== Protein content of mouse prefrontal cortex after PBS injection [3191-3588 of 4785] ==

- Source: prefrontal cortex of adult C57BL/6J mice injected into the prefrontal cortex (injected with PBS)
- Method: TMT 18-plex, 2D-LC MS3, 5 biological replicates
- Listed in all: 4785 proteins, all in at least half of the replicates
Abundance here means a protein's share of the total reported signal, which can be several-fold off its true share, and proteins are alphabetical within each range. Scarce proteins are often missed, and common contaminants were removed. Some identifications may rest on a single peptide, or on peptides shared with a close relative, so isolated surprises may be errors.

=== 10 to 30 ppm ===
Abca2 [P41234]; Abcb8 [Q9CXJ4]; Abhd17b [Q7M759]; Adcy1 [O88444]; Agtpbp1 [Q641K1]; Ahi1 [Q8K3E5]; Akap10 [O88845]; Akt2 [Q60823]; Aldh1a1 [P24549]; Amigo1 [Q80ZD8]; Anapc1 [P53995]; Ankh [Q9JHZ2]; Ankmy2 [Q3TPE9]; Ap1s1 [P61967]; Ap3m1 [Q9JKC8]; Ap4b1 [Q9WV76]; Apoa2 [P09813]; Aprt [P08030]; Arhgap23 [Q69ZH9]; Arih2 [Q9Z1K6]; Arl3 [Q9WUL7]; Armc9 [Q9D2I5]; Arpc1b [Q9WV32]; Arrb2 [Q91YI4]; Asic1 [Q6NXK8]; Asic2 [Q925H0]; Astn2 [Q80Z10].
Atat1 [Q8K341]; Atg16l1 [Q8C0J2]; Atg4b [Q8BGE6]; Atl2 [Q6PA06]; Atl3 [Q91YH5]; Atrn [Q9WU60]; Babam2 [Q8K3W0]; Becn1 [O88597]; Bloc1s1 [O55102]; Bola1 [Q9D8S9]; Bud31 [Q6PGH1]; C2cd4c [Q5HZI2]; C8g [Q8VCG4]; Cacng2 [O88602]; Capg [P24452]; Ccar1 [Q8CH18]; Ccdc25 [Q78PG9]; Cd44 [P15379]; Cdc16 [Q8R349]; Cdc23 [Q8BGZ4]; Cdk5r2 [O35926]; Cdk5rap3 [Q99LM2]; Cdkn1b [P46414]; Cers1 [P27545]; Chgb [P16014]; Chmp3 [Q9CQ10]; Clcn3 [P51791].
Clcn4 [Q61418]; Clstn3 [Q99JH7]; Cmtr1 [Q9DBC3]; Cnbp [P53996]; Cnot2 [Q8C5L3]; Cnr1 [P47746]; Cntnap5c [Q0V8T7]; Coa3 [Q9D2R6]; Cobl [Q5NBX1]; Commd6 [Q3V4B5]; Commd9 [Q8K2Q0]; Cpd [O89001]; Ctnnbl1 [Q9CWL8]; Ctsc [P97821]; Dab2ip [Q3UHC7]; Dag1 [Q62165]; Dennd10 [Q9D8N2]; Dguok [Q9QX60]; Dhodh [O35435]; Diaph2 [O70566]; Dnah11 [E9Q7N9]; Dnajc16 [Q80TN4]; Dner [Q8JZM4]; Dock7 [Q8R1A4]; Dpp7 [Q9ET22]; Dtymk [P97930]; Dync2i2 [Q5U4F6].
Edc4 [Q3UJB9]; Eef1akmt2 [Q9D853]; Egfr [Q01279]; Ehbp1 [Q69ZW3]; Eif2b2 [Q99LD9]; Eif2b4 [Q61749]; Eif2b5 [Q8CHW4]; Eif6 [O55135]; Elac2 [Q80Y81]; Elane [Q3UP87]; Elapor2 [Q3UZV7]; Emc2 [Q9CRD2]; Emd [O08579]; Entpd1 [P55772]; Entpd2 [O55026]; Epb41 [P48193]; Ephx1 [Q9D379]; Erap1 [Q9EQH2]; Ermp1 [Q3UVK0]; Evi5l [H3BKQ3]; Fam120b [Q6RI63]; Fam162a [Q9D6U8]; Fam241b [Q9D882]; Fbll1 [Q80WS3]; Fbxo3 [Q9DC63]; Fibp [Q9JI19]; Fxn [O35943].
Fyttd1 [Q91Z49]; Gale [Q8R059]; Galnt2 [Q6PB93]; Gar1 [Q9CY66]; Garnl3 [Q3V0G7]; Gatad2b [Q8VHR5]; Gbp7 [Q91Z40]; Gdpgp1 [Q3TLS3]; Gemin5 [Q8BX17]; Get4 [Q9D1H7]; Gfer [P56213]; Glb1 [P23780]; Gmpr2 [Q99L27]; GOLGA7B [Q9D428]; Golph3l [Q8R088]; Gopc [Q8BH60]; Gprin3 [Q8BWS5]; Gpsm1 [Q6IR34]; Gpt2 [Q8BGT5]; Gramd1b [Q80TI0]; Grm4 [Q68EF4]; Grsf1 [Q8C5Q4]; Gstk1 [Q9DCM2]; Gstm7 [Q80W21]; H2-K1 [P01901]; H3c2 [P84228]; Hars2 [Q99KK9].
Hcls1 [P49710]; Heatr5b [Q8C547]; Herc1 [E9PZP8]; Hm13 [Q9D8V0]; Hmgn2 [P09602]; Hmgn5 [Q9JL35]; Hnmt [Q91VF2]; Hsd17b7 [O88736]; Hsdl2 [Q2TPA8]; Hspa12b [Q9CZJ2]; Hspbp1 [Q99P31]; Htra1 [Q9R118]; Htra2 [Q9JIY5]; Ift22 [Q9DAI2]; Igfbp2 [P47877]; Ighg2b [P01867]; Igsf9b [E9PZ19]; Il1rap [Q61730]; Inpp5k [Q8C5L6]; Ipcef1 [Q5DU31]; Ipo11 [Q8K2V6]; Isg15 [Q64339]; Islr2 [Q5RKR3]; Isoc1 [Q91V64]; Itch [Q8C863]; Itfg1 [Q99KW9]; Itga6 [Q61739].
Jam3 [Q9D8B7]; Jph3 [Q9ET77]; Kbtbd2 [G3X9X1]; Kcnb1 [Q03717]; Kctd4 [Q9D7X1]; Kgd4 [Q9CQX8]; Kiaa1671 [Q8BRV5]; Kif5a [P33175]; Klc4 [Q9DBS5]; Klkb1 [P26262]; Ksr2 [Q3UVC0]; Kyat3 [Q71RI9]; Lactb2 [Q99KR3]; Lars2 [Q8VDC0]; Lclat1 [Q3UN02]; Lcn2 [P11672]; Lgals3bp [Q07797]; Lgals9 [O08573]; Limch1 [Q3UH68]; Lman1 [Q9D0F3]; Lmcd1 [Q8VEE1]; Lpcat4 [Q6NVG1]; Lrba [Q9ESE1]; Lsm14a [Q8K2F8]; Lsm4 [Q9QXA5]; Lsm7 [Q9CQQ8]; Lsp1 [P19973].
Lysmd1 [Q9D0E3]; Lysmd2 [Q9D7V2]; Macrod1 [Q922B1]; Maea [Q4VC33]; Map4k3 [Q99JP0]; Mapk14 [P47811]; Marcksl1 [P28667]; Mast3 [Q3U214]; Matk [P41242]; Mettl7a2 [Q5I0W6]; Mia2 [Q91ZV0]; Mlc1 [Q8VHK5]; Mlf2 [Q99KX1]; Mlst8 [Q9DCJ1]; Mpeg1 [A1L314]; Mpp3 [O88910]; Mpp7 [Q8BVD5]; Mrpl1 [Q99N96]; Mrpl15 [Q9CPR5]; Mrpl27 [Q99N92]; Mrpl28 [Q9D1B9]; Mrpl9 [Q99N94]; Mrps10 [Q80ZK0]; Mrps18b [Q99N84]; Mrps22 [Q9CXW2]; Mrps26 [Q80ZS3]; Mrps30 [Q9D0G0].
Mrps31 [Q61733]; Mrps34 [Q9JIK9]; Mrps35 [Q8BJZ4]; Mrps7 [Q80X85]; Mt1 [P02802]; Mtco1 [P00397]; Mtmr12 [Q80TA6]; Mtmr7 [Q9Z2C9]; Mvb12b [Q6KAU4]; Mybbp1a [Q7TPV4]; Myh11 [O08638]; Nanp [Q9CPT3]; Nat14 [Q8BVG8]; Nckap1l [Q8K1X4]; Ncoa7 [Q6DFV7]; Necab1 [Q8BG18]; Necab2 [Q91ZP9]; Nid2 [O88322]; Noct [O35710]; Npc1 [O35604]; Nras [P08556]; Nt5m [Q8VCE6]; Ntng1 [Q8R4G0]; Nup205 [A0A0J9YUD5]; Nup214 [Q80U93]; Nup54 [Q8BTS4]; Nup88 [Q8CEC0].
Odr4 [Q4PJX1]; Ophn1 [Q99J31]; Osbp2 [Q5QNQ6]; Otud6b [Q8K2H2]; Otud7a [Q8R554]; P03987 (Ig gamma-3 chain C region); Pacsin3 [Q99JB8]; Padi2 [Q08642]; Pak3 [Q61036]; Paox [Q8C0L6]; Pars2 [Q8CFI5]; Parvb [Q9ES46]; Pcdhgc5 [Q91XW9]; Pdk1 [Q8BFP9]; Pdlim1 [O70400]; Pes1 [Q9EQ61]; Phf5a [P83870]; Pigt [Q8BXQ2]; Plekha6 [Q7TQG1]; Plscr3 [Q9JIZ9]; Plxnd1 [Q3UH93]; Pnma8b [G3X9N3]; Poldip2 [Q91VA6]; Ppfia4 [B8QI36]; Ppp1r12c [Q3UMT1]; Ppp1r14c [Q8R4S0]; Prkra [Q9WTX2].
Prom1 [O54990]; Prpf31 [Q8CCF0]; Prpsap1 [Q9D0M1]; Ptdss1 [Q99LH2]; Ptgfrn [Q9WV91]; Ptgr3 [Q8BGC4]; Ptprj [Q64455]; Pum2 [Q80U58]; Q91V76 (Ester hydrolase C11orf54 homolog); Q9CYI0 (Protein Njmu-R1); R3hcc1 [Q8BSI6]; Rab24 [P35290]; Rab28 [Q99KL7]; Rab4a [P56371]; Rac3 [P60764]; Ralbp1 [Q62172]; Rasa1 [E9PYG6]; Rbm26 [Q6NZN0]; Rbm4b [Q8VE92]; Rbm6 [S4R1W5]; Rcc1 [Q8VE37]; Rcor3 [Q6PGA0]; Rell2 [Q8BRJ3]; Retreg2 [Q6NS82]; Rlbp1 [Q9Z275]; Rmc1 [Q8VC42]; Rnf31 [Q924T7].
Rnps1 [Q99M28]; Rp2 [Q9EPK2]; Rpa1 [Q8VEE4]; Rpl29 [P47915]; Rpl35 [Q6ZWV7]; Rps6kc1 [Q8BLK9]; Rras [P10833]; Rsu1 [Q01730]; RtcA [Q9D7H3]; Rtf1 [A2AQ19]; Rtn4rl2 [Q7M6Z0]; Sar1b [Q9CQC9]; Scly [Q9JLI6]; Scn1b [P97952]; Sec61b [Q9CQS8]; Seh1l [Q8R2U0]; Serpina1d [Q00897]; Serpinf1 [P97298]; Serpinh1 [P19324]; Serpini1 [O35684]; Sez6l [Q6P1D5]; Sez6l2 [Q4V9Z5]; Sf3b6 [P59708]; Shisa4 [Q8CA71]; Shisa9 [Q9CZN4]; Shoc2 [O88520]; Skic8 [Q9ERF3].
Slc1a1 [P51906]; Slc25a14 [Q9Z2B2]; Slc25a24 [Q8BMD8]; Slc30a1 [Q60738]; Slc30a9 [Q5IRJ6]; Slc44a1 [Q6X893]; Slc9a6 [A1L3P4]; Slc9a7 [Q8BLV3]; Slitrk1 [Q810C1]; Slmap [Q3URD3]; Smarca2 [Q6DIC0]; Smchd1 [Q6P5D8]; Smcr8 [Q3UMB5]; Snx16 [Q8C080]; Sorcs1 [Q9JLC4]; Spag7 [Q7TNE3]; Spcs2 [Q9CYN2]; Spire1 [Q52KF3]; Sptlc1 [O35704]; Srpra [Q9DBG7]; Srprb [P47758]; Stam2 [O88811]; Stk25 [Q9Z2W1]; Stk4 [Q9JI11]; Susd2 [Q9DBX3]; Syt5 [Q9R0N5]; Tacc2 [Q9JJG0].
Tbc1d10a [P58802]; Tbc1d23 [Q8K0F1]; Tbck [Q8BM85]; Tbrg4 [Q91YM4]; Tcf20 [Q9EPQ8]; Tgfbi [P82198]; Thsd7a [Q69ZU6]; Tigar [Q8BZA9]; Timm17a [Q9Z0V8]; Timp2 [P25785]; Tmem126a [Q9D8Y1]; Tmem163 [Q8C996]; Tomm22 [Q9CPQ3]; Tpmt [O55060]; Trappc2l [Q9JME7]; Trappc4 [Q9ES56]; Tsc22d4 [Q9EQN3]; Tspan5 [P62080]; Tstd3 [Q9D0B5]; Ttc39c [Q8VE09]; Ttc9b [Q9D6E4]; Ttyh3 [Q6P5F7]; U2surp [Q6NV83]; Ube2d3 [P61079]; Ube3b [Q9ES34]; Ube3c [Q80U95]; Ubl4a [P21126].
Ublcp1 [Q8BGR9]; Ubr5 [Q80TP3]; Ubxn7 [Q6P5G6]; Uck1 [P52623]; Ufc1 [Q9CR09]; Ufl1 [Q8CCJ3]; Ufm1 [P61961]; Ugdh [O70475]; Ugt1a7 [Q6ZQM8]; Umps [P13439]; Uvrag [Q8K245]; Vamp7 [P70280]; Vav3 [Q9R0C8]; Washc5 [Q8C2E7]; Wdr11 [Q8K1X1]; Whamm [Q571B6]; Xpnpep3 [B7ZMP1]; Zc3h4 [Q6ZPZ3]; Zdhhc17 [Q80TN5]; Zpr1 [Q62384].